== Protein content of cottage cheese and its lactic starter (rows 1–234 of 702) ==

Cottage cheese is a fresh curd cheese made by acidifying milk with lactic acid bacteria, chiefly Lactococcus lactis, sometimes with Leuconostoc. The curd was lysed whole and searched against the cattle proteome and the proteomes of the starter bacteria.

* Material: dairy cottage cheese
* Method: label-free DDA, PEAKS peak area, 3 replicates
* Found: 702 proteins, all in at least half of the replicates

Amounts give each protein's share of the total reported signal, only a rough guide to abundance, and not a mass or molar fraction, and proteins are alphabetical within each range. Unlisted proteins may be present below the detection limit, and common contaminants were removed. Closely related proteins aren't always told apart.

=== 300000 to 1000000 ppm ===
* CSN1S1 (Alpha-S1-casein) [P02662]
* CSN1S2 (Alpha-S2-casein) [P02663]

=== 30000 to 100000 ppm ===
* LALBA (Alpha-lactalbumin) [P00711]
* LGB (Beta-lactoglobulin) [P02754]

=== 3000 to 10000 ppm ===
* A0A3Q1M3L6 (Ig-like domain-containing protein)
* ALB (Albumin) [A0A140T897]
* BTN1A1 (Butyrophilin subfamily 1 member A1) [P18892]
* CSN2 (Beta-casein) [A0A452DHW7]
* LTF (Lactotransferrin) [P24627]
* MFGE8 (Milk fat globule EGF and factor V/VIII domain containing) [F1MXX6]
* PIGR (Polymeric immunoglobulin receptor) [P81265]

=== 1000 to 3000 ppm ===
* C3 (Complement C3) [Q2UVX4]
* G3N0V0 (Ig-like domain-containing protein)
* G5E5T5 (Ig-like domain-containing protein)
* GLYCAM1 (Glycosylation-dependent cell adhesion molecule 1) [P80195]
* LPL (Lipoprotein lipase) [P11151]
* LPO (Lactoperoxidase) [P80025]
* tuf (Elongation factor Tu) [Q9CEI0] from Lactococcus lactis
* XDH (Xanthine dehydrogenase/oxidase) [A0A3Q1LW91]

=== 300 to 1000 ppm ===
* A0A3Q1LRW4 (Ig-like domain-containing protein) from Bos taurus
* A0A3Q1M3U5 (Ig-like domain-containing protein) from Bos taurus
* A0A3Q1MU93 (Beta-2-microglobulin) from Bos taurus
* eno1 (Enolase 1) [Q9CHS7] from Lactococcus lactis
* FABP3 (Fatty acid-binding protein, heart) [P10790] from Bos taurus
* gapB (Glyceraldehyde-3-phosphate dehydrogenase) [Q9CDH4] from Lactococcus lactis
* GP2 (Glycoprotein 2) [F1N726] from Bos taurus
* HHIPL2 (HHIP like 2) [E1BGX8] from Bos taurus
* hup (DNA-binding protein HU) [Q9CI64] from Lactococcus lactis
* lacD (Tagatose 1 6-diphosphate aldolase) [Q02VC1] from Lactococcus lactis
* NUCB1 (Nucleobindin-1) [Q0P569] from Bos taurus
* PLIN2 (Perilipin) [F1N1N6] from Bos taurus
* TF (Serotransferrin) [Q29443] from Bos taurus

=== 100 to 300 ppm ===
* A0A3Q1LPG0 (Ig-like domain-containing protein) from Bos taurus
* ANG1 (Angiogenin-1) [P10152] from Bos taurus
* AZGP1 (Alpha-2-glycoprotein 1 zinc-binding) [A0A452DK44] from Bos taurus
* B4GALT1 (Beta-1,4-galactosyltransferase 1) [P08037] from Bos taurus
* CD36 (Platelet glycoprotein 4) [P26201] from Bos taurus
* CREG1 (Cellular repressor of E1A stimulateds 1) [F1MX50] from Bos taurus
* CRISP3 (Cysteine-rich secretory protein 2) [Q3ZCL0] from Bos taurus
* F1MH40 (Ig-like domain-containing protein) from Bos taurus
* FGG (Fibrinogen gamma-B chain) [P12799] from Bos taurus
* fusA (Elongation factor G) [Q9CDG1] from Lactococcus lactis
* gpmA (2,3-bisphosphoglycerate-dependent phosphoglycerate mutase) [Q9CIM0] from Lactococcus lactis
* lacB (Galactose-6-phosphate isomerase subunit LacB) [Q02VB9] from Lactococcus lactis
* LACR_2555 (Glyceraldehyde-3-phosphate dehydrogenase) [Q02VN9] from Lactococcus lactis
* optA (Oligopeptide ABC transporter substrate binding protein) [Q9CIL2] from Lactococcus lactis
* purK (N5-carboxyaminoimidazole ribonucleotide synthase) [Q9CFG5] from Lactococcus lactis
* pyk (Pyruvate kinase) [Q07637] from Lactococcus lactis
* pyrB (Aspartate carbamoyltransferase catalytic subunit) [Q9CF79] from Lactococcus lactis
* QSOX1 (Sulfhydryl oxidase) [A0A3Q1N9Y5] from Bos taurus
* RNASE4 (Ribonuclease 4) [P15467] from Bos taurus
* rpsA (30S ribosomal protein S1) [Q9CHA0] from Lactococcus lactis
* rpsB (Small ribosomal subunit protein uS2) [Q02VX8] from Lactococcus lactis
* rpsC (Small ribosomal subunit protein uS3) [Q02W30] from Lactococcus lactis
* SCGB1D (Secretoglobin family 1D member) [A0JNP2] from Bos taurus
* SPP1 (Secreted phosphoprotein 1) [A0A3Q1LZU0] from Bos taurus
* tpiA (Triosephosphate isomerase) [Q02Z48] from Lactococcus lactis

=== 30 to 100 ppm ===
* ABCG2 (ATP binding cassette subfamily G member 2) [B2D1N9] from Bos taurus
* ACTG1 (Actin, cytoplasmic 2) [P63258] from Bos taurus
* AGPAT1 (1-acyl-sn-glycerol-3-phosphate acyltransferase alpha) [Q95JH2] from Bos taurus
* aldB (Alpha-acetolactate decarboxylase) [P95676] from Lactococcus lactis
* ALPL (Alkaline phosphatase, tissue-nonspecific isozyme) [P09487] from Bos taurus
* APOA1 (Apolipoprotein A-I) [P15497] from Bos taurus
* atpA (ATP synthase subunit alpha) [Q9CER8] from Lactococcus lactis
* CATHL1 (Cathelicidin-1) [P22226] from Bos taurus
* CD14 (Monocyte differentiation antigen CD14) [A6QNL0] from Bos taurus
* CD9 (CD9 antigen) [P30932] from Bos taurus
* CFB (Complement factor B) [P81187] from Bos taurus
* CLU (Clusterin) [P17697] from Bos taurus
* CRISPLD2 (Cysteine-rich secretory protein LCCL domain-containing 2) [A6QLZ7] from Bos taurus
* CST3 (Cystatin-C) [P01035] from Bos taurus
* eno (Enolase) [C2KI08] from Leuconostoc mesenteroides
* FASN (Fatty acid synthase) [F1N647] from Bos taurus
* FGA (Fibrinogen alpha chain) [F6QND5] from Bos taurus
* FGB (Fibrinogen beta chain) [A0A3Q1MG04] from Bos taurus
* FGFBP1 (Fibroblast growth factor-binding protein 1) [Q9MZ06] from Bos taurus
* FN1 (Fibronectin) [G5E5A9] from Bos taurus
* G3MXG6 (Ig-like domain-containing protein) from Bos taurus
* GANAB (Glucosidase II alpha subunit) [A0A3Q1LZU8] from Bos taurus
* GC (Vitamin D-binding protein) [Q3MHN5] from Bos taurus
* GRN (Granulin) [E1BHY6] from Bos taurus
* GSN (Gelsolin) [F1N1I6] from Bos taurus
* HSTN (Histatherin) [C6KGD8] from Bos taurus
* IDH1 (Isocitrate dehydrogenase) [A0A140T8A5] from Bos taurus
* JCHAIN (Immunoglobulin J chain) [Q3SYR8] from Bos taurus
* lacG (6-phospho-beta-galactosidase) [Q02V89] from Lactococcus lactis
* LACR_1456 (Pyruvate kinase) [Q02YK6] from Lactococcus lactis
* LACR_D06 (Galactose-6-phosphate isomerase lacA subunit) [Q02VB8] from Lactococcus lactis
* ldh1 (L-lactate dehydrogenase 1) [Q01462] from Lactococcus lactis
* LOC100848610 (Lipocalin/cytosolic fatty-acid binding domain-containing protein) [A0A3Q1LYX2] from Bos taurus
* NPC2 (NPC intracellular cholesterol transporter 2) [P79345] from Bos taurus
* NUCB2 (Nucleobindin 2) [F6Q8A8] from Bos taurus
* oppA (Oligopeptide-binding protein OppA) [Q02VA9] from Lactococcus lactis
* pepO (Neutral endopeptidase) [Q02VB0] from Lactococcus lactis
* pfkA (ATP-dependent 6-phosphofructokinase) [P0DOB5] from Lactococcus lactis
* pgi (Glucose-6-phosphate isomerase) [P81181] from Lactococcus lactis
* PPIA (Peptidyl-prolyl cis-trans isomerase A) [P62935] from Bos taurus
* PTGDS (Prostaglandin-H2 D-isomerase) [O02853] from Bos taurus
* ptsI (Phosphoenolpyruvate-protein phosphotransferase) [Q9CJ82] from Lactococcus lactis
* purB (Adenylosuccinate lyase) [Q9CF40] from Lactococcus lactis
* rplB (Large ribosomal subunit protein uL2) [Q9CDW5] from Lactococcus lactis
* rplC (Large ribosomal subunit protein uL3) [Q9CDW2] from Lactococcus lactis
* rplE (Large ribosomal subunit protein uL5) [Q9CDX4] from Lactococcus lactis
* rplM (Large ribosomal subunit protein uL13) [Q9CDG6] from Lactococcus lactis
* rplN (Large ribosomal subunit protein uL14) [Q02W34] from Lactococcus lactis
* rplQ (Large ribosomal subunit protein bL17) [Q02W52] from Lactococcus lactis
* rplU (Large ribosomal subunit protein bL21) [Q02ZA8] from Lactococcus lactis
* rplV (Large ribosomal subunit protein uL22) [Q02W29] from Lactococcus lactis
* rpmD (Large ribosomal subunit protein uL30) [Q02W43] from Lactococcus lactis
* rpsG (Small ribosomal subunit protein uS7) [Q02VK9] from Lactococcus lactis
* rpsK (Small ribosomal subunit protein uS11) [Q9CDY2] from Lactococcus lactis
* rpsO (Small ribosomal subunit protein uS15) [Q02WW4] from Lactococcus lactis
* rpsS (Small ribosomal subunit protein uS19) [Q9CDW6] from Lactococcus lactis
* SERPING1 (Serpin family G member 1) [E1BMJ0] from Bos taurus
* SLC34A2 (Solute carrier family 34 member 2) [A0A3Q1MG98] from Bos taurus
* tig (Trigger factor) [Q9CI15] from Lactococcus lactis
* TIMP3 (TIMP metallopeptidase inhibitor 3) [F6RQF5] from Bos taurus
* ygdA (Ribosome hibernation promoting factor) [Q9CHS8] from Lactococcus lactis

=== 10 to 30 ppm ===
* A0A3Q1LJT1 (Ig-like domain-containing protein) from Bos taurus
* A0A3Q1LSF0 (Ig-like domain-containing protein) from Bos taurus
* A0A3Q1LUE9 (Ig-like domain-containing protein) from Bos taurus
* A0A3Q1MIN7 (Ig-like domain-containing protein) from Bos taurus
* A2M (Alpha-2-macroglobulin) [Q7SIH1] from Bos taurus
* ahpC (Alkyl hydroperoxide reductase C) [Q9CIL9] from Lactococcus lactis
* AHSG (Alpha-2-HS-glycoprotein) [P12763] from Bos taurus
* APOA4 (Apolipoprotein A4) [F1N3Q7] from Bos taurus
* APOH (Beta-2-glycoprotein 1) [P17690] from Bos taurus
* asd (Aspartate-semialdehyde dehydrogenase) [Q9CF59] from Lactococcus lactis
* asnS (Asparagine--tRNA ligase) [Q9CEK9] from Lactococcus lactis
* atpD (ATP synthase subunit beta) [Q9CES0] from Lactococcus lactis
* bcaT (Branched-chain-amino-acid aminotransferase) [Q9CG22] from Lactococcus lactis
* bipA (Large ribosomal subunit assembly factor BipA) [Q02WB8] from Lactococcus lactis
* C4A (Complement component 4A) [E1BH06] from Bos taurus
* C7 (Complement component C7) [Q29RQ1] from Bos taurus
* C9 (Complement component C9) [Q3MHN2] from Bos taurus
* ccpA (Catabolite control protein A) [Q9CF33] from Lactococcus lactis
* CD59 (CD59 molecule) [Q32PA1] from Bos taurus
* CD5L (CD5 molecule like) [A6QNW7] from Bos taurus
* CHI3L1 (Chitinase 3 like 1) [G3X7D2] from Bos taurus
* CIDEA (CIDEA protein) [A4FUX1] from Bos taurus
* clpE (ATP-dependent Clp protease ATP-binding subunit ClpE) [Q9CI09] from Lactococcus lactis
* codY (Global transcriptional regulator CodY) [Q9CJ45] from Lactococcus lactis
* COL14A1 (Collagen type XIV alpha 1 chain) [E1BA17] from Bos taurus
* CTSD (Cathepsin D) [F1MMR6] from Bos taurus
* DNAJB9 (DnaJ heat shock protein family (Hsp40) member B9) [G3MZ88] from Bos taurus
* DNAJC3 (DnaJ homolog subfamily C member 3) [Q27968] from Bos taurus
* dnaK (Chaperone protein DnaK) [P0A3J0] from Lactococcus lactis
* EEF1A1 (Elongation factor 1-alpha 1) [P68103] from Bos taurus
* F1MLW7 (Ig-like domain-containing protein) from Bos taurus
* F1N160 (Ig-like domain-containing protein) from Bos taurus
* fbaA (fructose-bisphosphate aldolase) [Q9CED4] from Lactococcus lactis
* FOLR1 (Folate receptor alpha) [P02702] from Bos taurus
* ftsZ (Cell division protein FtsZ) [Q9CEH2] from Lactococcus lactis
* GGT1 (Glutathione hydrolase) [G3N2D8] from Bos taurus
* glyA (Serine hydroxymethyltransferase) [Q9CHW7] from Lactococcus lactis
* gnd (6-phosphogluconate dehydrogenase, decarboxylating) [Q9CHU6] from Lactococcus lactis
* groES (Co-chaperonin GroES) [P37283] from Lactococcus lactis
* guaB (Inosine-5'-monophosphate dehydrogenase) [Q032M9] from Lactococcus lactis
* HSPA5 (Endoplasmic reticulum chaperone BiP) [Q0VCX2] from Bos taurus
* HSPA8 (Heat shock cognate 71 kDa protein) [P19120] from Bos taurus
* HTRA1 (HtrA serine peptidase 1) [A0A452DI93] from Bos taurus
* ITIH4 (Inter-alpha-trypsin inhibitor heavy chain 4) [A0A3Q1MGQ6] from Bos taurus
* LACR_0103 (Phosphocarrier protein HPr) [Q032Z4] from Lactococcus lactis
* LACR_2026 (ABC-type oligopeptide transport system periplasmic component) [Q02X15] from Lactococcus lactis
* LACR_C35 (Acetoin/pyruvate dehydrogenase complex E3 component dihydrolipoamide dehydrogenase) [Q02VF1] from Lactococcus lactis
* LACR_D01 (PTS system lactose-specific EIICB component) [Q02VC3] from Lactococcus lactis
* LACR_D04 (Tagatose-6-phosphate kinase) [Q02VC0] from Lactococcus lactis
* LACR_D38 (Galactose mutarotase related enzyme) [Q02V90] from Lactococcus lactis
* LIPG (Lipoprotein lipase) [A0A3Q1LR40] from Bos taurus
* llrC (Transcriptional regulatory protein WalR) [Q9CIG5] from Lactococcus lactis
* LOC104975830 (Uncharacterized protein) [F1N1Z8] from Bos taurus
* LY96 (Lymphocyte antigen 96) [C4T7Z1] from Bos taurus
* metK (S-adenosylmethionine synthase) [Q9CEE0] from Lactococcus lactis
* NELL2 (Protein kinase C-binding protein NELL2) [A6QR11] from Bos taurus
* NT5E (5'-nucleotidase) [A0A3Q1MCG3] from Bos taurus
* OS9 (Protein OS-9) [Q3MHX6] from Bos taurus
* pdhC (Dihydrolipoamide acetyltransferase component of pyruvate dehydrogenase complex) [Q9CJD7] from Lactococcus lactis
* pepT (Peptidase T) [Q9CEM7] from Lactococcus lactis
* pfl (Formate acetyltransferase) [O32797] from Lactococcus lactis
* pgk (Phosphoglycerate kinase) [Q032K6] from Lactococcus lactis
* PGLYRP1 (Peptidoglycan recognition protein 1) [Q8SPP7] from Bos taurus
* PLG (Plasminogen) [E1B726] from Bos taurus
* ppaC (Probable manganese-dependent inorganic pyrophosphatase) [Q9CEM5] from Lactococcus lactis
* ptnAB (PTS system mannose-specific EIIAB component) [Q9CEX8] from Lactococcus lactis
* ptnD (Mannose-specific PTS system component IID) [Q9CEX6] from Lactococcus lactis
* purH (Bifunctional purine biosynthesis protein PurH) [Q9CFG0] from Lactococcus lactis
* purL (Phosphoribosylformylglycinamidine synthase subunit PurL) [Q9CFE8] from Lactococcus lactis
* Q2KIT0 (Protein HP-20 homolog) from Bos taurus
* RAB18 (Ras-related protein Rab-18) [A0A452DIB1] from Bos taurus
* RNASE1 (Ribonuclease pancreatic) [P61823] from Bos taurus
* rplA (Large ribosomal subunit protein uL1) [Q9CE47] from Lactococcus lactis
* rplO (Large ribosomal subunit protein uL15) [P58121] from Lactococcus lactis
* rplR (Large ribosomal subunit protein uL18) [Q9CDX9] from Lactococcus lactis
* rplT (Large ribosomal subunit protein bL20) [Q02X10] from Lactococcus lactis
* rplX (Large ribosomal subunit protein uL24) [Q02W35] from Lactococcus lactis
* rpmA (Large ribosomal subunit protein bL27) [Q02ZA6] from Lactococcus lactis
* rpmC (Large ribosomal subunit protein uL29) [Q02W32] from Lactococcus lactis
* rpmF (Large ribosomal subunit protein bL32) [Q9CJA6] from Lactococcus lactis
* rpmJ (Large ribosomal subunit protein bL36) [Q02W48] from Lactococcus lactis
* rpsD (Small ribosomal subunit protein uS4) [Q9CIS2] from Lactococcus lactis
* rpsE (Small ribosomal subunit protein uS5) [Q9CDY0] from Lactococcus lactis
* rpsI (Small ribosomal subunit protein uS9) [Q9CDG7] from Lactococcus lactis
* rpsJ (Small ribosomal subunit protein uS10) [Q9CDW1] from Lactococcus lactis
* rpsL (Small ribosomal subunit protein uS12) [Q02VK8] from Lactococcus lactis
* rpsM (Small ribosomal subunit protein uS13) [P0A4A9] from Lactococcus lactis
* rpsP (Small ribosomal subunit protein bS16) [Q9CFB2] from Lactococcus lactis
* rpsR (Small ribosomal subunit protein bS18) [Q02VU1] from Lactococcus lactis
* rpsT (Small ribosomal subunit protein bS20) [Q9CEU5] from Lactococcus lactis
* SDF4 (45 kDa calcium-binding protein) [F1MKI5] from Bos taurus
* SELENBP1 (Methanethiol oxidase) [Q2KJ32] from Bos taurus
* SELENOF (Selenoprotein F) [A8YXY3] from Bos taurus
* SERPINA3-7 (Endopin 2) [A0A0A0MP92] from Bos taurus
* SERPINC1 (Antithrombin-III) [A0A3Q1NJR8] from Bos taurus
* sodA (Superoxide dismutase [Mn]) [P0A4J1] from Lactococcus lactis
* TKT (TKT protein) [A7Z014] from Bos taurus
* tsf (Elongation factor Ts) [Q9CDR5] from Lactococcus lactis
* TTR (Transthyretin) [O46375] from Bos taurus
* UBB (Polyubiquitin-B) [P0CG53] from Bos taurus
* upp (Uracil phosphoribosyltransferase) [Q02WM7] from Lactococcus lactis
* VAT1 (Vesicle amine transport 1) [F1MUP9] from Bos taurus
* yhjA (UPF0337 protein YhjA) [Q9CHE9] from Lactococcus lactis
* yjgE (Amino acid ABC transporter ATP binding protein) [Q9CH03] from Lactococcus lactis
* ykiE (FeS cluster biogenesis domain-containing protein) [Q9CGM2] from Lactococcus lactis
* ymgG (Asp23/Gls24 family envelope stress response protein) [Q9CG71] from Lactococcus lactis
* ytcC (Lipoprotein) [Q9CEI5] from Lactococcus lactis

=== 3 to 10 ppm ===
* APOE (Apolipoprotein E) [A0A140T881] from Bos taurus
* DAG1 (Dystroglycan 1) [A0A3Q1MDA4] from Bos taurus
* DNAH3 (Dynein axonemal heavy chain 3) [F1MRU4] from Bos taurus
* ftsH (ATP-dependent zinc metalloprotease FtsH) [P46469] from Lactococcus lactis
* HPX (Hemopexin) [Q3SZV7] from Bos taurus
* LBP (Lipopolysaccharide-binding protein) [F1MNN7] from Bos taurus
* prs (Ribose-phosphate pyrophosphokinase) [Q030E9] from Lactococcus lactis
* rplP (Large ribosomal subunit protein uL16) [Q9CDW9] from Lactococcus lactis
* tkt (Transketolase) [Q9CF56] from Lactococcus lactis

Alpha-S1 and alpha-S2 caseins dominate, with whey proteins, immunoglobulins and milk fat globule membrane proteins below. Lactococcus proteins include elongation factor Tu, glycolytic enzymes and the tagatose-6-phosphate pathway enzymes LacD and LacB, which this bacterium uses to ferment the galactose half of lactose.